TG 18:3_35:1

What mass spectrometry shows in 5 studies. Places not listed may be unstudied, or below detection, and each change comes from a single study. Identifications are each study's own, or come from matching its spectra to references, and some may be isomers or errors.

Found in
- blood plasma (Homo sapiens)	3 studies
- blood serum (Homo sapiens)	1 study
- liver (Mus musculus)	1 study

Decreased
- liver of adult male mice; chronic 10% CCl4 vs olive oil control: 1.7× (n=6)